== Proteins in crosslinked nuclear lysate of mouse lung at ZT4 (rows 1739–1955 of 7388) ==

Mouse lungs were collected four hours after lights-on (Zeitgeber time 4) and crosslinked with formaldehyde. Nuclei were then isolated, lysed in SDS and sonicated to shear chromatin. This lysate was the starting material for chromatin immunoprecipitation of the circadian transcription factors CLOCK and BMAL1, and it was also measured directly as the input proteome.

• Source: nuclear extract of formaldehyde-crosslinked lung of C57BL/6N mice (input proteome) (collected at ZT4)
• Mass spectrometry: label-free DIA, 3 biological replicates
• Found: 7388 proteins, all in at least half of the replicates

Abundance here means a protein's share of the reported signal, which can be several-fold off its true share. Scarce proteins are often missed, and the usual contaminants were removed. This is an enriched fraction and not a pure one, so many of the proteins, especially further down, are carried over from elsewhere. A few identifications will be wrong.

• Ppp6r3 (Serine/threonine-protein phosphatase 6 regulatory subunit 3) [Q922D4]  65 ppm, known location: cytoplasm and nucleus
• Tial1 (Nucleolysin TIAR) [P70318]  65 ppm, known location: nucleus and cytoplasm
• Evl (Ena/VASP-like protein) [P70429]  65 ppm, known location: cytoplasm and cytoskeleton
• Prrc2c (Protein PRRC2C) [Q3TLH4]  65 ppm, known location: cytoplasm and stress granule
• Grpel1 (GrpE protein homolog 1, mitochondrial) [Q99LP6]  65 ppm, known location: mitochondrion
• Dnajc8 (DnaJ homolog subfamily C member 8) [Q6NZB0]  65 ppm, known location: nucleus
• Fech (Ferrochelatase, mitochondrial) [P22315]  65 ppm, known location: mitochondrion
• Arhgap17 (Rho GTPase-activating protein 17) [Q3UIA2]  65 ppm, known location: membrane and cytoplasm
• Gbp9 (Guanylate-binding protein 9) [Q8BTS3]  65 ppm
• Stag1 (Cohesin subunit SA-1) [Q9D3E6]  64 ppm, known location: nucleus and chromosome
• Sarg (Specifically androgen-regulated gene protein) [Q8BI29]  64 ppm, known location: cytoplasm
• Ankfy1 (Rabankyrin-5) [Q810B6]  64 ppm, known location: cytoplasm and endosome membrane
• Crkl (Crk-like protein) [P47941]  64 ppm
• Dpt (Dermatopontin) [Q9QZZ6]  64 ppm, known location: secreted and extracellular space
• Slc44a1 (Choline transporter-like protein 1) [Q6X893]  64 ppm, known location: cell membrane and mitochondrion
• Cyp2d22 (Cytochrome P450) [Q9JKY7]  64 ppm
• Dnajc3 (DnaJ homolog subfamily C member 3) [Q91YW3]  64 ppm, known location: endoplasmic reticulum
• Ppme1 (Protein phosphatase methylesterase 1) [Q8BVQ5]  64 ppm
• Mat2a (S-adenosylmethionine synthase isoform type-2) [Q3THS6]  64 ppm
• Rps24 (Small ribosomal subunit protein eS24) [P62849]  64 ppm, known location: cytoplasm and nucleus
• Naga (Alpha-N-acetylgalactosaminidase) [Q9QWR8]  64 ppm, known location: lysosome
• Col18a1 (Collagen alpha-1(XVIII) chain) [P39061]  64 ppm, known location: secreted and extracellular space
• Col3a1 (Collagen alpha-1(III) chain) [P08121]  64 ppm, known location: secreted and extracellular space
• Nucb2 (Nucleobindin-2) [P81117]  64 ppm, known location: cytoplasm and perikaryon
• Lgals9 (Galectin-9) [O08573]  64 ppm, known location: cytoplasm and nucleus
• Cpt1a (Carnitine O-palmitoyltransferase 1, liver isoform) [P97742]  64 ppm, known location: mitochondrion
• Serpine2 (Glia-derived nexin) [Q07235]  64 ppm, known location: secreted and extracellular space
• Mlip (Muscular LMNA-interacting protein) [Q5FW52]  63 ppm, known location: nucleus and pml body
• Ssrp1 (FACT complex subunit SSRP1) [Q08943]  63 ppm, known location: nucleus and chromosome
• Akr1a1 (Aldo-keto reductase family 1 member A1) [Q9JII6]  63 ppm, known location: cytoplasm and cytosol
• Tes (Testin) [P47226]  63 ppm, known location: cytoplasm and cell junction
• Acap2 (Arf-GAP with coiled-coil, ANK repeat and PH domain-containing protein 2) [Q6ZQK5]  63 ppm, known location: endosome membrane and cell membrane
• Adh7 (All-trans-retinol dehydrogenase [NAD(+)] ADH7) [Q64437]  63 ppm, known location: cytoplasm
• Letm1 (Mitochondrial proton/calcium exchanger protein) [Q9Z2I0]  63 ppm, known location: mitochondrion
• Dpm1 (Dolichol-phosphate mannosyltransferase subunit 1) [O70152]  63 ppm, known location: endoplasmic reticulum
• Wdr48 (WD repeat-containing protein 48) [Q8BH57]  63 ppm, known location: nucleus and cytoplasm
• Pdpk1 (3-phosphoinositide-dependent protein kinase 1) [Q9Z2A0]  63 ppm, known location: cytoplasm and nucleus
• Fn3krp (Ketosamine-3-kinase) [Q8K274]  63 ppm
• Uqcrb (Cytochrome b-c1 complex subunit 7) [Q9D855]  63 ppm, known location: mitochondrion
• Slc30a1 (Proton-coupled zinc antiporter SLC30A1) [Q60738]  63 ppm, known location: cell membrane and basolateral cell membrane
• Lsm4 (U6 snRNA-associated Sm-like protein LSm4) [Q9QXA5]  63 ppm, known location: nucleus
• Lbr (Delta(14)-sterol reductase LBR) [Q3U9G9]  63 ppm, known location: nucleus and cytoplasm
• Epn2 (Epsin-2) [Q8CHU3]  62 ppm, known location: cytoplasm
• RTRAF (RNA transcription, translation and transport factor protein) [Q9CQE8]  62 ppm, known location: nucleus and cytoplasm
• Rarres2 (Retinoic acid receptor responder protein 2) [Q9DD06]  62 ppm, known location: secreted
• Eif6 (Eukaryotic translation initiation factor 6) [O55135]  62 ppm, known location: cytoplasm and nucleus
• Misp3 (MISP family member 3) [A0A087WQ89]  62 ppm
• Rcn2 (Reticulocalbin-2) [Q8BP92]  62 ppm, known location: endoplasmic reticulum
• Psmd14 (26S proteasome non-ATPase regulatory subunit 14) [O35593]  62 ppm
• Flii (Protein flightless-1 homolog) [Q9JJ28]  62 ppm, known location: nucleus and cytoplasm
• Ndufs5 (NADH dehydrogenase [ubiquinone] iron-sulfur protein 5) [Q99LY9]  62 ppm, known location: mitochondrion
• Pkp2 (Plakophilin-2) [Q9CQ73]  62 ppm, known location: nucleus and cell junction
• Commd8 (COMM domain-containing protein 8) [Q9CZG3]  62 ppm, known location: cytoplasm and nucleus
• Sf3b5 (Splicing factor 3B subunit 5) [Q923D4]  62 ppm, known location: nucleus
• Hmga2 (High mobility group protein HMGI-C) [P52927]  62 ppm, known location: nucleus
• Art3 (Ecto-ADP-ribosyltransferase 3) [Q8R2G4]  62 ppm, known location: cell membrane
• Gmfg (Glia maturation factor gamma) [Q9ERL7]  62 ppm
• Oplah (5-oxoprolinase) [Q8K010]  62 ppm, known location: cytoplasm and cytosol
• Eml1 (Echinoderm microtubule-associated protein-like 1) [Q05BC3]  61 ppm, known location: cytoplasm and perinuclear region
• Csde1 (Cold shock domain-containing protein E1) [Q91W50]  61 ppm, known location: cytoplasm and stress granule
• Fbn2 (Fibrillin-2) [Q61555]  61 ppm, known location: secreted and extracellular space
• Arhgef2 (Rho guanine nucleotide exchange factor 2) [Q60875]  61 ppm, known location: cytoplasm and cytoskeleton
• Fyb1 (FYN-binding protein 1) [O35601]  61 ppm, known location: cytoplasm and nucleus
• Prkaca (cAMP-dependent protein kinase catalytic subunit alpha) [P05132]  61 ppm, known location: cytoplasm and cell membrane
• Ppp2r2a (Serine/threonine-protein phosphatase 2A 55 kDa regulatory subunit B alpha isoform) [Q6P1F6]  61 ppm
• Ubap2l (Ubiquitin-associated protein 2-like) [Q80X50]  61 ppm, known location: nucleus and chromosome
• Atp6v0a1 (V-type proton ATPase 116 kDa subunit a 1) [Q9Z1G4]  61 ppm, known location: cytoplasmic vesicle and clathrin-coated vesicle membrane
• Tcerg1 (Transcription elongation regulator 1) [Q8CGF7]  61 ppm, known location: nucleus
• Ppm1a (Protein phosphatase 1A) [P49443]  61 ppm, known location: nucleus and cytoplasm
• Vps26b (Vacuolar protein sorting-associated protein 26B) [Q8C0E2]  61 ppm, known location: cytoplasm and membrane
• Cdc42bpg (Serine/threonine-protein kinase MRCK gamma) [Q80UW5]  61 ppm, known location: cytoplasm
• Dhrs4 (Dehydrogenase/reductase SDR family member 4) [Q99LB2]  61 ppm, known location: peroxisome
• Sun1 (SUN domain-containing protein 1) [Q9D666]  61 ppm, known location: nucleus and cytoplasmic vesicle
• Uap1l1 (UDP-N-acetylhexosamine pyrophosphorylase-like protein 1) [Q3TW96]  61 ppm
• Hint3 (Adenosine 5'-monophosphoramidase HINT3) [Q9CPS6]  61 ppm, known location: cytoplasm and nucleus
• Cxcl15 (C-X-C motif chemokine 15) [Q9WVL7]  61 ppm, known location: secreted
• Kctd12 (BTB/POZ domain-containing protein KCTD12) [Q6WVG3]  61 ppm, known location: presynaptic cell membrane and postsynaptic cell membrane
• Hip1 (Huntingtin-interacting protein 1) [Q8VD75]  60 ppm, known location: cytoplasm and nucleus
• Bod1l (Biorientation of chromosomes in cell division protein 1-like 1) [E9Q6J5]  60 ppm, known location: chromosome
• Psmd8 (26S proteasome non-ATPase regulatory subunit 8) [Q9CX56]  60 ppm
• Afap1l1 (Actin filament-associated protein 1-like 1) [Q8BZI0]  60 ppm, known location: cytoplasm and cell projection
• Uba6 (Ubiquitin-like modifier-activating enzyme 6) [Q8C7R4]  60 ppm
• Rer1 (Protein RER1) [Q9CQU3]  60 ppm, known location: Golgi
• Ndufa5 (NADH dehydrogenase [ubiquinone] 1 alpha subcomplex subunit 5) [Q9CPP6]  60 ppm, known location: mitochondrion
• Hars2 (Histidine--tRNA ligase, mitochondrial) [Q99KK9]  60 ppm, known location: mitochondrion
• Npepl1 (Probable aminopeptidase NPEPL1) [Q6NSR8]  60 ppm
• Synj1 (Synaptojanin-1) [Q8CHC4]  60 ppm, known location: cytoplasm and perinuclear region
• Mecr (Enoyl-[acyl-carrier-protein] reductase, mitochondrial) [Q9DCS3]  60 ppm, known location: mitochondrion
• Rpl22l1 (Ribosomal protein eL22-like 1) [Q9D7S7]  60 ppm
• Ptpn6 (Tyrosine-protein phosphatase non-receptor type 6) [P29351]  60 ppm, known location: cytoplasm and nucleus
• Psmd9 (26S proteasome non-ATPase regulatory subunit 9) [Q9CR00]  60 ppm
• Sae1 (SUMO-activating enzyme subunit 1) [Q9R1T2]  60 ppm, known location: nucleus
• Myh2 (Myosin-2) [G3UW82]  60 ppm, known location: cytoplasm and myofibril
• Ndufb7 (NADH dehydrogenase [ubiquinone] 1 beta subcomplex subunit 7) [Q9CR61]  60 ppm, known location: mitochondrion
• Gltp (Glycolipid transfer protein) [Q9JL62]  60 ppm, known location: cytoplasm
• Stk3 (Serine/threonine-protein kinase 3) [Q9JI10]  60 ppm, known location: cytoplasm and nucleus
• Itga4 (Integrin alpha-4) [Q00651]  60 ppm, known location: membrane
• Sf3b1 (Splicing factor 3B subunit 1) [Q99NB9]  60 ppm, known location: nucleus
• Limd1 (LIM domain-containing protein 1) [Q9QXD8]  60 ppm, known location: cytoplasm and nucleus
• Agps (Alkyldihydroxyacetonephosphate synthase, peroxisomal) [Q8C0I1]  60 ppm, known location: peroxisome
• Rab9a (Ras-related protein Rab-9A) [Q9R0M6]  60 ppm, known location: cell membrane and endoplasmic reticulum
• Txnrd1 (Thioredoxin reductase 1, cytoplasmic) [Q9JMH6]  60 ppm, known location: cytoplasm
• Sfn (14-3-3 protein sigma) [O70456]  60 ppm, known location: cytoplasm and nucleus
• Kpna6 (Importin subunit alpha-7) [O35345]  60 ppm, known location: cytoplasm
• Scel (Sciellin) [Q9EQG3]  60 ppm, known location: cytoplasm and membrane
• Sirt2 (NAD-dependent protein deacetylase sirtuin-2) [Q8VDQ8]  60 ppm, known location: nucleus and cytoplasm
• Atp6v1d (V-type proton ATPase subunit D) [P57746]  60 ppm, known location: membrane and cytoplasmic vesicle
• Frmd8 (FERM domain-containing protein 8) [Q3UFK8]  60 ppm, known location: cytoplasm and cytosol
• Gng2 (Guanine nucleotide-binding protein G(I)/G(S)/G(O) subunit gamma-2) [P63213]  60 ppm, known location: cell membrane
• Nostrin (Nostrin) [Q6WKZ7]  60 ppm, known location: cell membrane and cytoplasmic vesicle
• Ndufb1 (NADH dehydrogenase [ubiquinone] 1 beta subcomplex subunit 1) [P0DN34]  59 ppm, known location: mitochondrion
• Clpp (ATP-dependent Clp protease proteolytic subunit, mitochondrial) [O88696]  59 ppm, known location: mitochondrion
• Fnbp1 (Formin-binding protein 1) [Q80TY0]  59 ppm, known location: cytoplasm and cytoskeleton
• Tmem201 (Transmembrane protein 201) [A2A8U2]  59 ppm, known location: nucleus
• Sh3bgrl3 (SH3 domain-binding glutamic acid-rich-like protein 3) [Q91VW3]  59 ppm, known location: cytoplasm and cytosol
• Taok3 (Serine/threonine-protein kinase TAO3) [Q8BYC6]  59 ppm, known location: cytoplasm and cell membrane
• Gmfb (Glia maturation factor beta) [Q9CQI3]  59 ppm
• Nt5c3a (Cytosolic 5'-nucleotidase 3A) [Q9D020]  59 ppm, known location: cytoplasm
• Safb (Scaffold attachment factor B1) [D3YXK2]  59 ppm, known location: nucleus
• Reps1 (RalBP1-associated Eps domain-containing protein 1) [O54916]  59 ppm, known location: membrane and clathrin-coated pit
• Appl1 (DCC-interacting protein 13-alpha) [Q8K3H0]  59 ppm, known location: early endosome membrane and nucleus
• Dmtn (Dematin) [Q9WV69]  59 ppm, known location: cytoplasm and cytosol
• Trim3 (Tripartite motif-containing protein 3) [Q9R1R2]  59 ppm, known location: cytoplasm and early endosome
• Eif5 (Eukaryotic translation initiation factor 5) [P59325]  59 ppm, known location: cytoplasm
• Eif4g2 (Eukaryotic translation initiation factor 4 gamma 2) [Q62448]  59 ppm
• Nfu1 (NFU1 iron-sulfur cluster scaffold homolog, mitochondrial) [Q9QZ23]  58 ppm, known location: mitochondrion and cytoplasm
• Irf2bp2 (Interferon regulatory factor 2-binding protein 2) [E9Q1P8]  58 ppm, known location: cytoplasm and nucleus
• Atp5me (ATP synthase F(0) complex subunit e, mitochondrial) [Q06185]  58 ppm, known location: mitochondrion
• Rpl28 (Large ribosomal subunit protein eL28) [P41105]  58 ppm, known location: cytoplasm
• Rpl30 (Large ribosomal subunit protein eL30) [P62889]  58 ppm, known location: cytoplasm
• Niban1 (Protein Niban 1) [Q3UW53]  58 ppm, known location: cytoplasm and membrane
• Acsf2 (Medium-chain acyl-CoA ligase ACSF2, mitochondrial) [Q8VCW8]  58 ppm, known location: mitochondrion
• Nt5c2 (Cytosolic purine 5'-nucleotidase) [Q3V1L4]  58 ppm, known location: cytoplasm and cytosol
• Emc1 (ER membrane protein complex subunit 1) [Q8C7X2]  58 ppm, known location: endoplasmic reticulum
• Ppp1r9b (Neurabin-2) [Q6R891]  58 ppm, known location: cytoplasm and cytoskeleton
• Fnbp1l (Formin-binding protein 1-like) [Q8K012]  58 ppm, known location: cytoplasm and cytoskeleton
• Epn1 (Epsin-1) [Q80VP1]  58 ppm, known location: cytoplasm and cell membrane
• Bsg (Basigin) [P18572]  58 ppm, known location: cell membrane and photoreceptor inner segment
• Tsn (Translin) [Q62348]  58 ppm, known location: cytoplasm and nucleus
• Csad (Cysteine sulfinic acid decarboxylase) [Q9DBE0]  58 ppm
• Trim16 (Tripartite motif-containing protein 16) [Q99PP9]  58 ppm, known location: cytoplasm
• Atg5 (Autophagy protein 5) [Q99J83]  58 ppm, known location: cytoplasm and preautophagosomal structure membrane
• Elmo1 (Engulfment and cell motility protein 1) [Q8BPU7]  57 ppm, known location: cytoplasm and cell membrane
• Magi3 (Membrane-associated guanylate kinase, WW and PDZ domain-containing protein 3) [Q9EQJ9]  57 ppm, known location: cell membrane and cell junction
• Tbl2 (Transducin beta-like protein 2) [Q9R099]  57 ppm
• Arfgap2 (ADP-ribosylation factor GTPase-activating protein 2) [Q99K28]  57 ppm, known location: cytoplasm and Golgi
• Arl6ip1 (ADP-ribosylation factor-like protein 6-interacting protein 1) [Q9JKW0]  57 ppm, known location: endomembrane system and endoplasmic reticulum
• Psmb3 (Proteasome subunit beta type-3) [Q9R1P1]  57 ppm, known location: cytoplasm and nucleus
• Wdr5 (WD repeat-containing protein 5) [P61965]  57 ppm, known location: nucleus
• Ndufa12 (NADH dehydrogenase [ubiquinone] 1 alpha subcomplex subunit 12) [Q7TMF3]  57 ppm, known location: mitochondrion
• Map3k20 (Mitogen-activated protein kinase kinase kinase 20) [Q9ESL4]  57 ppm, known location: cytoplasm and nucleus
• Tln2 (Talin-2) [Q71LX4]  57 ppm, known location: cytoplasm and cell junction
• Itih4 (Inter alpha-trypsin inhibitor, heavy chain 4) [A6X935]  57 ppm, known location: secreted
• Mcrip1 (Mapk-regulated corepressor-interacting protein 1) [Q3UGS4]  57 ppm, known location: nucleus and cytoplasm
• Col4a5 (Isoform of Q63ZW6, Collagen, type IV, alpha 5) [F7CK55]  57 ppm
• Fhod1 (FH1/FH2 domain-containing protein 1) [Q6P9Q4]  57 ppm, known location: cytoplasm and cytosol
• Ythdf2 (YTH domain-containing family protein 2) [Q91YT7]  57 ppm, known location: cytoplasm and cytosol
• Cmpk2 (UMP-CMP kinase 2, mitochondrial) [Q3U5Q7]  57 ppm, known location: mitochondrion
• Rbms1 (RNA-binding motif, single-stranded-interacting protein 1) [Q91W59]  57 ppm, known location: nucleus
• Prkaa1 (5'-AMP-activated protein kinase catalytic subunit alpha-1) [Q5EG47]  57 ppm, known location: cytoplasm and nucleus
• Syne2 (Nesprin-2) [Q6ZWQ0]  57 ppm, known location: nucleus and sarcoplasmic reticulum membrane
• Eea1 (Early endosome antigen 1) [Q8BL66]  57 ppm, known location: cytoplasm and early endosome membrane
• Nploc4 (Nuclear protein localization protein 4 homolog) [P60670]  57 ppm, known location: cytoplasm and cytosol
• Rpl34 (Large ribosomal subunit protein eL34) [Q9D1R9]  57 ppm, known location: cytoplasm and cytosol
• Ccdc124 (Coiled-coil domain-containing protein 124) [Q9D8X2]  57 ppm, known location: cytoplasm and cytoskeleton
• Itgav (Integrin alpha-V) [P43406]  57 ppm, known location: cell membrane and cell junction
• Cox7c (Cytochrome c oxidase subunit 7C, mitochondrial) [P17665]  57 ppm, known location: mitochondrion
• Zfp638 (Isoform of Q61464, Zinc finger protein 638) [A0A0N4SV80]  56 ppm
• Eif2s2 (Eukaryotic translation initiation factor 2 subunit 2) [Q99L45]  56 ppm, known location: cytoplasm and cytosol
• Mybpc3 (Myosin-binding protein C, cardiac-type) [O70468]  56 ppm
• Tuba8 (Tubulin alpha-8 chain) [Q9JJZ2]  56 ppm, known location: cytoplasm and cytoskeleton
• Acss1 (Acetyl-coenzyme A synthetase 2-like, mitochondrial) [Q99NB1]  56 ppm, known location: mitochondrion
• Yipf5 (Protein YIPF5) [Q9EQQ2]  56 ppm, known location: Golgi and cytoplasmic vesicle
• Lypla2 (Acyl-protein thioesterase 2) [Q9WTL7]  56 ppm, known location: cytoplasm
• Pmpca (Mitochondrial-processing peptidase subunit alpha) [Q9DC61]  56 ppm, known location: mitochondrion
• Epb42 (Protein 4.2) [P49222]  56 ppm, known location: cell membrane and cytoplasm
• Retnlg (Resistin-like gamma) [Q8K426]  56 ppm, known location: secreted
• Specc1l (Cytospin-A) [Q2KN98]  56 ppm, known location: cytoplasm and cytoskeleton
• Ap3d1 (AP-3 complex subunit delta-1) [O54774]  56 ppm, known location: cytoplasm and Golgi
• Shmt2 (Serine hydroxymethyltransferase, mitochondrial) [Q9CZN7]  56 ppm, known location: mitochondrion and cytoplasm
• Llgl2 (LLGL scribble cell polarity complex component 2) [Q3TJ91]  56 ppm, known location: cytoplasm
• Txndc12 (Thioredoxin domain-containing protein 12) [Q9CQU0]  56 ppm, known location: endoplasmic reticulum
• Stx11 (Syntaxin-11) [Q9D3G5]  56 ppm, known location: membrane and Golgi
• Gucy1a2 (guanylate cyclase) [F8VQK3]  56 ppm
• Napsa (Napsin-A) [O09043]  56 ppm, known location: secreted
• Ndrg1 (Protein NDRG1) [Q62433]  56 ppm, known location: cytoplasm and cytosol
• Gars1 (Glycine--tRNA ligase) [Q9CZD3]  56 ppm, known location: cytoplasm and mitochondrion
• Smarcd2 (SWI/SNF-related matrix-associated actin-dependent regulator of chromatin subfamily D member 2) [Q99JR8]  56 ppm, known location: nucleus
• Cyrib (CYFIP-related Rac1 interactor B) [Q921M7]  55 ppm, known location: membrane and mitochondrion
• Cyth3 (Cytohesin-3) [O08967]  55 ppm, known location: cytoplasm and cytosol
• Bms1 (BMS1 homolog, ribosome assembly protein (Yeast)) [Q6PGF5]  55 ppm
• Galk1 (Galactokinase) [Q9R0N0]  55 ppm
• Msi2 (RNA-binding protein Musashi homolog 2) [Q920Q6]  55 ppm, known location: cytoplasm
• Hnrnpdl (Heterogeneous nuclear ribonucleoprotein D-like) [Q9Z130]  55 ppm, known location: nucleus and cytoplasm
• Fxr1 (RNA-binding protein FXR1) [Q61584]  55 ppm, known location: cytoplasm and cytoplasmic ribonucleoprotein granule
• Edf1 (Endothelial differentiation-related factor 1) [Q9JMG1]  55 ppm, known location: cytoplasm and nucleus
• Cspg4 (Chondroitin sulfate proteoglycan 4) [Q8VHY0]  55 ppm, known location: cell membrane and apical cell membrane
• Pds5b (Sister chromatid cohesion protein PDS5 homolog B) [Q4VA53]  55 ppm, known location: nucleus
• Cygb (Cytoglobin) [Q9CX80]  55 ppm, known location: cytoplasm and nucleus
• Hbq1b (Globin d1) [Q3U0A6]  55 ppm
• Itsn1 (Intersectin-1) [Q9Z0R4]  55 ppm, known location: endomembrane system and synapse
• Mri1 (Methylthioribose-1-phosphate isomerase) [Q9CQT1]  55 ppm, known location: cytoplasm and nucleus
• Itgb2 (Integrin beta-2) [P11835]  55 ppm, known location: cell membrane and membrane raft
• Hspa4l (Heat shock 70 kDa protein 4L) [P48722]  55 ppm, known location: cytoplasm and nucleus
• Prkd2 (Serine/threonine-protein kinase D2) [Q8BZ03]  55 ppm, known location: cytoplasm and cell membrane
• Stxbp1 (Syntaxin-binding protein 1) [O08599]  55 ppm, known location: cytoplasm and cytosol
• Adgrf5 (Adhesion G protein-coupled receptor F5) [G5E8Q8]  55 ppm, known location: cell membrane
• Pald1 (Paladin) [P70261]  55 ppm, known location: cytoplasm and cytosol
• Thrsp (Thyroid hormone-inducible hepatic protein) [Q62264]  55 ppm, known location: nucleus and cytoplasm
• Eif5b (Eukaryotic translation initiation factor 5B) [Q05D44]  55 ppm, known location: cytoplasm
• Rcn1 (Reticulocalbin-1) [Q05186]  55 ppm, known location: endoplasmic reticulum
• Cobll1 (Cordon-bleu protein-like 1) [Q3UMF0]  55 ppm
• Zzef1 (Zinc finger ZZ-type and EF-hand domain-containing protein 1) [Q5SSH7]  55 ppm
• Uba7 (Ubiquitin-like modifier-activating enzyme 7) [Q9DBK7]  55 ppm, known location: cytoplasm and nucleus
• Pex14 (Peroxisomal membrane protein PEX14) [Q9R0A0]  55 ppm, known location: peroxisome
• Emd (Emerin) [O08579]  55 ppm, known location: nucleus
• Cirbp (Cold-inducible RNA-binding protein) [P60824]  55 ppm, known location: nucleus and nucleoplasm